Proteome of human acute myeloid leukemia cells from peripheral blood [1-282 of 5642]

Leukemic cells were enriched by density gradient separation from the blood of patients with acute myeloid leukemia at first diagnosis. Only patients with many circulating leukemic cells were included. The cohort spans high-risk patients with adverse genetic abnormalities and low-risk patients with favorable ones, across a range of ages. Each lysate was mixed with an isotope-labelled reference mix of leukemia cell lines, and these values come from the unlabelled, patient-derived signal.

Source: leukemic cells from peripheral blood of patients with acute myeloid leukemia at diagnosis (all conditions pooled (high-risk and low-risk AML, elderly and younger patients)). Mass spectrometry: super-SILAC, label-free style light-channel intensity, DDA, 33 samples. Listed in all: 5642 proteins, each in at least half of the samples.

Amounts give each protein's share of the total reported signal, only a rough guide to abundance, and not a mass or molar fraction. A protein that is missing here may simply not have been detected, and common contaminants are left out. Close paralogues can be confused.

gene_name,protein,share (ppm),found_in
ACTB,"Actin, cytoplasmic 1",30000,33/33
H4C1,Histone H4,27000,33/33
H2AC18/H2AC20,Histone H2A type 2-A,25000,33/33
MPO,Myeloperoxidase,24000,33/33
H2BC4/H2BC12/H2BC13/…,Histone H2B type 1-C/E/F/G/I,20000,33/33
VIM,Vimentin,14000,33/33
GAPDH,Glyceraldehyde-3-phosphate dehydrogenase,12000,33/33
ENO1,Alpha-enolase,11000,33/33
MYH9,Myosin-9,10000,33/33
ANXA1,Annexin A1,8800,33/33
LYZ,Lysozyme C,8700,33/33
CSE1L,Exportin-2,7200,33/33
FLNA,Filamin-A,6900,33/33
ATP5F1B,"ATP synthase F(1) complex subunit beta, mitochondrial",6600,33/33
LCP1,Plastin-2,6100,33/33
HSPA8,Heat shock cognate 71 kDa protein,6000,33/33
HSP90AA1,Heat shock protein HSP 90-alpha,5600,33/33
EEF1A1,Elongation factor 1-alpha 1,5600,33/33
H1-2,Histone H1.2,5500,33/33
CFL1,Cofilin-1,5500,33/33
S100A9,Protein S100-A9,5500,33/33
NCL,Nucleolin,5300,33/33
S100A8,Protein S100-A8,5200,33/33
PPIA,Peptidyl-prolyl cis-trans isomerase A,5100,33/33
PKM,Pyruvate kinase PKM,5100,33/33
HNRNPU,Heterogeneous nuclear ribonucleoprotein U,4700,33/33
HNRNPA2B1,Heterogeneous nuclear ribonucleoproteins A2/B1,4700,33/33
AHNAK,Neuroblast differentiation-associated protein AHNAK,4600,33/33
TUBA1B,Tubulin alpha-1B chain,4500,33/33
HSPD1,"60 kDa heat shock protein, mitochondrial",4500,33/33
CALR,Calreticulin,4400,33/33
TKT,Transketolase,4400,33/33
MSN,Moesin,4400,33/33
PGK1,Phosphoglycerate kinase 1,4200,33/33
ANXA6,Annexin A6,4200,33/33
LMNB1,Lamin-B1,4100,33/33
TLN1,Talin-1,4000,33/33
ATP5F1A,"ATP synthase F(1) complex subunit alpha, mitochondrial",4000,33/33
YWHAZ,14-3-3 protein zeta/delta,4000,33/33
CAT,Catalase,4000,33/33
TUBB4B,Tubulin beta-4B chain,3900,33/33
HSPA5,Endoplasmic reticulum chaperone BiP,3900,33/33
PRKDC,DNA-dependent protein kinase catalytic subunit,3900,33/33
HSP90B1,Endoplasmin,3900,33/33
PFN1,Profilin-1,3800,33/33
HNRNPK,Heterogeneous nuclear ribonucleoprotein K,3800,33/33
PDIA3,Protein disulfide-isomerase A3,3700,33/33
CLTC,Clathrin heavy chain 1,3700,33/33
ARHGDIB,Rho GDP-dissociation inhibitor 2,3500,33/33
EEF2,Elongation factor 2,3300,33/33
P4HB,Protein disulfide-isomerase,3200,33/33
H3-3A,Histone H3.3,3200,33/33
TPI1,Triosephosphate isomerase,3200,33/33
HSP90AB1,Heat shock protein HSP 90-beta,3200,33/33
TPM3,Tropomyosin alpha-3 chain,3100,33/33
CORO1A,Coronin-1A,3100,33/33
HNRNPA1,Heterogeneous nuclear ribonucleoprotein A1,2900,33/33
GSTP1,Glutathione S-transferase P,2900,33/33
H1-5,Histone H1.5,2900,33/33
SERPINB1,Leukocyte elastase inhibitor,2900,33/33
ACTN1,Alpha-actinin-1,2800,33/33
ANXA2/ANXA2P2,Annexin A2,2800,33/33
MDH2,"Malate dehydrogenase, mitochondrial",2700,33/33
MACROH2A1,Core histone macro-H2A.1,2600,33/33
TALDO1,Transaldolase,2600,33/33
ALDOA,Fructose-bisphosphate aldolase A,2500,33/33
H2BC21/H2BC11,Histone H2B type 2-E,2500,33/33
NPM1,Nucleophosmin,2400,33/33
HNRNPC,Heterogeneous nuclear ribonucleoproteins C1/C2,2300,33/33
XRCC6,X-ray repair cross-complementing protein 6,2300,33/33
LDHA,L-lactate dehydrogenase A chain,2300,33/33
HSPA1B/HSPA1A,Heat shock 70 kDa protein 1B,2300,33/33
HNRNPD,Heterogeneous nuclear ribonucleoprotein D0,2200,33/33
CAP1,Adenylyl cyclase-associated protein 1,2200,33/33
DDX39B,Spliceosome RNA helicase DDX39B,2100,33/33
GANAB,Neutral alpha-glucosidase AB,2100,33/33
DHX9,ATP-dependent RNA helicase A,2000,33/33
XRCC5,X-ray repair cross-complementing protein 5,2000,33/33
HMGB2,High mobility group protein B2,2000,33/33
HNRNPM,Heterogeneous nuclear ribonucleoprotein M,2000,33/33
HNRNPH1,Heterogeneous nuclear ribonucleoprotein H,2000,33/33
IDH2,"Isocitrate dehydrogenase [NADP], mitochondrial",2000,33/33
GSN,Gelsolin,1900,33/33
MYL6,Myosin light polypeptide 6,1900,33/33
SLC25A6,ADP/ATP translocase 3,1900,33/33
MNDA,Myeloid cell nuclear differentiation antigen,1900,33/33
LDHB,L-lactate dehydrogenase B chain,1800,33/33
ACTN4,Alpha-actinin-4,1800,33/33
VCP,Transitional endoplasmic reticulum ATPase,1800,33/33
TAGLN2,Transgelin-2,1800,33/33
AK2,"Adenylate kinase 2, mitochondrial",1700,33/33
HADHA,"Trifunctional enzyme subunit alpha, mitochondrial",1700,33/33
CTSG,Cathepsin G,1700,33/33
CALM3/CALM2/CALM1,Calmodulin-3,1700,33/33
UBA1,Ubiquitin-like modifier-activating enzyme 1,1700,33/33
SFPQ,"Splicing factor, proline- and glutamine-rich",1700,33/33
TUBB,Tubulin beta chain,1600,33/33
RPN1,Dolichyl-diphosphooligosaccharide--protein glycosyltransferase subunit 1,1600,33/33
CANX,Calnexin,1600,33/33
IQGAP1,Ras GTPase-activating-like protein IQGAP1,1600,33/33
SYNCRIP,Heterogeneous nuclear ribonucleoprotein Q,1600,33/33
PGD,"6-phosphogluconate dehydrogenase, decarboxylating",1600,33/33
CLIC1,Chloride intracellular channel protein 1,1500,33/33
PLEC,Plectin,1500,33/33
HNRNPA3,Heterogeneous nuclear ribonucleoprotein A3,1500,33/33
ACTR3,Actin-related protein 3,1500,33/33
S100A4,Protein S100-A4,1500,33/33
PTBP1,Polypyrimidine tract-binding protein 1,1400,33/33
RACK1,Small ribosomal subunit protein RACK1,1400,33/33
WDR1,WD repeat-containing protein 1,1400,33/33
PDIA6,Protein disulfide-isomerase A6,1400,33/33
HNRNPL,Heterogeneous nuclear ribonucleoprotein L,1400,33/33
TUFM,"Elongation factor Tu, mitochondrial",1400,33/33
SAMHD1,Deoxynucleoside triphosphate triphosphohydrolase SAMHD1,1400,33/33
RPSA,Small ribosomal subunit protein uS2,1400,33/33
PARP1,Poly [ADP-ribose] polymerase 1,1400,33/33
ITGB2,Integrin beta-2,1400,33/33
DDX17,Probable ATP-dependent RNA helicase DDX17,1400,33/33
RPS3A,Small ribosomal subunit protein eS1,1300,33/33
GPI,Glucose-6-phosphate isomerase,1300,33/33
LMNA,Prelamin-A/C,1300,33/33
RPLP2,Large ribosomal subunit protein P2,1300,33/33
RAC2,Ras-related C3 botulinum toxin substrate 2,1300,33/33
RPS6,Small ribosomal subunit protein eS6,1300,33/33
GLUD1/GLUD2,"Glutamate dehydrogenase 1, mitochondrial",1300,33/33
YWHAE,14-3-3 protein epsilon,1300,33/33
RPS3,Small ribosomal subunit protein uS3,1300,33/33
MATR3,Matrin-3,1300,33/33
ILF3,Interleukin enhancer-binding factor 3,1200,33/33
ANP32A,Acidic leucine-rich nuclear phosphoprotein 32 family member A,1200,33/33
GDI2,Rab GDP dissociation inhibitor beta,1200,33/33
PPIB,Peptidyl-prolyl cis-trans isomerase B,1200,33/33
GNAI2,Guanine nucleotide-binding protein G(i) subunit alpha-2,1200,33/33
HSPA9,"Stress-70 protein, mitochondrial",1200,33/33
SLC25A3,Solute carrier family 25 member 3,1200,33/33
PRDX3,"Thioredoxin-dependent peroxide reductase, mitochondrial",1200,33/33
LGALS1,Galectin-1,1200,33/33
VDAC1,Non-selective voltage-gated ion channel VDAC1,1200,33/33
NONO,Non-POU domain-containing octamer-binding protein,1100,33/33
PRDX1,Peroxiredoxin-1,1100,33/33
PRDX6,Peroxiredoxin-6,1100,33/33
RPL3,Large ribosomal subunit protein uL3,1100,33/33
EIF4A1,Eukaryotic initiation factor 4A-I,1100,33/33
HMGB1/HMGB1P1,High mobility group protein B1,1100,33/33
CTSD,Cathepsin D,1100,33/33
LRPPRC,"Leucine-rich PPR motif-containing protein, mitochondrial",1100,33/33
ILF2,Interleukin enhancer-binding factor 2,1100,33/33
RPN2,Dolichyl-diphosphooligosaccharide--protein glycosyltransferase subunit 2,1100,33/33
CAPZA1,F-actin-capping protein subunit alpha-1,1100,33/33
APEX1,DNA repair nuclease/redox regulator APEX1,1100,33/33
RPS27A,Ubiquitin-ribosomal protein eS31 fusion protein,1000,33/33
ANXA5,Annexin A5,1000,33/33
RPS2,Small ribosomal subunit protein uS5,1000,33/33
TCP1,T-complex protein 1 subunit alpha,1000,33/33
RNH1,Ribonuclease inhibitor,1000,33/33
HNRNPR,Heterogeneous nuclear ribonucleoprotein R,1000,33/33
RPLP0/RPLP0P6,Large ribosomal subunit protein uL10,1000,33/33
PGAM1,Phosphoglycerate mutase 1,1000,33/33
S100A11,Protein S100-A11,1000,33/33
NME2,Nucleoside diphosphate kinase B,1000,33/33
DYNC1H1,Cytoplasmic dynein 1 heavy chain 1,990,33/33
PCBP1,Poly(rC)-binding protein 1,990,33/33
EEF1G,Elongation factor 1-gamma,990,33/33
NUMA1,Nuclear mitotic apparatus protein 1,980,33/33
PRPF8,Pre-mRNA-processing-splicing factor 8,980,33/33
H2AZ2/H2AZ1,Histone H2A.V,980,33/33
RPS4X,"Small ribosomal subunit protein eS4, X isoform",980,33/33
ACO2,"Aconitate hydratase, mitochondrial",970,33/33
RPL7,Large ribosomal subunit protein uL30,940,33/33
HNRNPUL2,Heterogeneous nuclear ribonucleoprotein U-like protein 2,920,33/33
RAN,GTP-binding nuclear protein Ran,910,33/33
RPL4,Large ribosomal subunit protein uL4,910,33/33
CCDC77,Coiled-coil domain-containing protein 77,910,33/33
HADHB,"Trifunctional enzyme subunit beta, mitochondrial",900,33/33
PSME1,Proteasome activator complex subunit 1,900,33/33
SRSF1,Serine/arginine-rich splicing factor 1,900,33/33
HNRNPF,Heterogeneous nuclear ribonucleoprotein F,900,33/33
ESYT1,Extended synaptotagmin-1,890,33/33
SNRNP200,U5 small nuclear ribonucleoprotein 200 kDa helicase,890,33/33
RPS8,Small ribosomal subunit protein eS8,880,33/33
FERMT3,Fermitin family homolog 3,880,33/33
HP1BP3,Heterochromatin protein 1-binding protein 3,880,33/33
PHB2,Prohibitin-2,870,33/33
UQCRC1,"Cytochrome b-c1 complex subunit 1, mitochondrial",870,33/33
KPNB1,Importin subunit beta-1,860,33/33
EIF5A/EIF5AL1,Eukaryotic translation initiation factor 5A-1,860,33/33
PDIA4,Protein disulfide-isomerase A4,860,33/33
RPL5,Large ribosomal subunit protein uL18,860,33/33
PTPN6,Tyrosine-protein phosphatase non-receptor type 6,850,33/33
RPL7A,Large ribosomal subunit protein eL8,850,33/33
HNRNPA0,Heterogeneous nuclear ribonucleoprotein A0,840,33/33
SF3B3,Splicing factor 3B subunit 3,840,33/33
MDH1,"Malate dehydrogenase, cytoplasmic",830,33/33
PTMA,Prothymosin alpha,820,33/33
SET,Protein SET,820,33/33
CCT8,T-complex protein 1 subunit theta,820,33/33
PTPRC,Receptor-type tyrosine-protein phosphatase C,800,33/33
PRDX5,"Peroxiredoxin-5, mitochondrial",800,33/33
PHB1,Prohibitin 1,800,33/33
PABPC1,Polyadenylate-binding protein 1,800,33/33
SPTAN1,"Spectrin alpha chain, non-erythrocytic 1",800,33/33
CCT2,T-complex protein 1 subunit beta,790,33/33
VCL,Vinculin,790,33/33
RPL10A,Large ribosomal subunit protein uL1,790,33/33
HSPE1,"10 kDa heat shock protein, mitochondrial",780,33/33
PSAP,Prosaposin,780,33/33
TRIM28,Transcription intermediary factor 1-beta,770,33/33
HDGF,Hepatoma-derived growth factor,770,33/33
TUBB1,Tubulin beta-1 chain,770,33/33
VDAC3,Non-selective voltage-gated ion channel VDAC3,760,33/33
CCT3,T-complex protein 1 subunit gamma,750,33/33
ACADVL,"Very long-chain specific acyl-CoA dehydrogenase, mitochondrial",750,33/33
ARPC1B,Actin-related protein 2/3 complex subunit 1B,750,33/33
VDAC2,Non-selective voltage-gated ion channel VDAC2,750,33/33
EIF4A3,Eukaryotic initiation factor 4A-III,750,33/33
STIP1,Stress-induced-phosphoprotein 1,750,33/33
CCT6A,T-complex protein 1 subunit zeta,750,33/33
ACLY,ATP-citrate synthase,750,33/33
SRSF3,Serine/arginine-rich splicing factor 3,740,33/33
TUBB8,Tubulin beta-8 chain,740,33/33
ARPC2,Actin-related protein 2/3 complex subunit 2,730,33/33
CS,"Citrate synthase, mitochondrial",730,33/33
CBX3,Chromobox protein homolog 3,730,33/33
B2M,Beta-2-microglobulin,730,33/33
ERP29,Endoplasmic reticulum resident protein 29,720,33/33
FUS,RNA-binding protein FUS,720,33/33
SND1,Staphylococcal nuclease domain-containing protein 1,720,33/33
RPS18,Small ribosomal subunit protein uS13,710,33/33
ACAD9,"Complex I assembly factor ACAD9, mitochondrial",710,33/33
FBL,rRNA 2'-O-methyltransferase fibrillarin,710,33/33
TPM4,Tropomyosin alpha-4 chain,710,33/33
CCT5,T-complex protein 1 subunit epsilon,710,33/33
RPS12,Small ribosomal subunit protein eS12,710,33/33
YWHAB,14-3-3 protein beta/alpha,700,33/33
CCT4,T-complex protein 1 subunit delta,700,33/33
PA2G4,Proliferation-associated protein 2G4,700,33/33
HNRNPAB,Heterogeneous nuclear ribonucleoprotein A/B,700,33/33
EIF3A,Eukaryotic translation initiation factor 3 subunit A,700,33/33
ANXA4,Annexin A4,700,33/33
RBBP4,Histone-binding protein RBBP4,700,33/33
RBMX,"RNA-binding motif protein, X chromosome",700,33/33
SF3B1,Splicing factor 3B subunit 1,690,33/33
EFTUD2,116 kDa U5 small nuclear ribonucleoprotein component,690,33/33
ANXA11,Annexin A11,690,33/33
TOP2B,DNA topoisomerase 2-beta,690,33/33
NNT,"NAD(P) transhydrogenase, mitochondrial",690,33/33
SPTBN1,"Spectrin beta chain, non-erythrocytic 1",690,33/33
SSB,Lupus La protein,690,33/33
RPS13,Small ribosomal subunit protein uS15,680,33/33
GNB1,Guanine nucleotide-binding protein G(I)/G(S)/G(T) subunit beta-1,680,33/33
ACTR2,Actin-related protein 2,670,33/33
COPA,Coatomer subunit alpha,670,33/33
ECH1,"Delta(3,5)-Delta(2,4)-dienoyl-CoA isomerase, mitochondrial",670,33/33
PRKCSH,Glucosidase 2 subunit beta,670,33/33
RPS5,Small ribosomal subunit protein uS7,660,33/33
NOP56,Nucleolar protein 56,660,33/33
ETFA,"Electron transfer flavoprotein subunit alpha, mitochondrial",660,33/33
RAB7A,Ras-related protein Rab-7a,660,33/33
RPS7,Small ribosomal subunit protein eS7,660,33/33
LMNB2,Lamin-B2,660,33/33
SERPINA1,Alpha-1-antitrypsin,660,32/33
RPS9,Small ribosomal subunit protein uS4,650,33/33
SNRPD3,Small nuclear ribonucleoprotein Sm D3,630,33/33
PNP,Purine nucleoside phosphorylase,630,33/33
CAPZB,F-actin-capping protein subunit beta,620,33/33
ERH,Enhancer of rudimentary homolog,620,33/33
PPP1CA,Serine/threonine-protein phosphatase PP1-alpha catalytic subunit,620,33/33
KHSRP,Far upstream element-binding protein 2,620,33/33
RCC2,Protein RCC2,620,33/33
PARK7,Parkinson disease protein 7,620,33/33
PSME2,Proteasome activator complex subunit 2,620,33/33
UGGT1,UDP-glucose:glycoprotein glucosyltransferase 1,610,33/33
RHOA,Transforming protein RhoA,610,33/33
IMMT,MICOS complex subunit MIC60,610,33/33
SRSF7,Serine/arginine-rich splicing factor 7,600,33/33
HLA-A,"HLA class I histocompatibility antigen, A alpha chain",600,33/33
ARF1/ARF3,ADP-ribosylation factor 1,600,33/33
PRPF19,Pre-mRNA-processing factor 19,600,33/33
RPS11,Small ribosomal subunit protein uS17,600,33/33
RAP1B/RAP1BL,Ras-related protein Rap-1b,600,33/33
ATP5PD,"ATP synthase peripheral stalk subunit d, mitochondrial",590,33/33
DOCK8,Dedicator of cytokinesis protein 8,590,33/33

Besides histones, actin and glycolytic enzymes, the top of the list carries the myeloid markers myeloperoxidase, lysozyme and the S100-A8/A9 pair, as expected for immature myeloid cells. Values are each protein's share of the summed intensity, not absolute amounts.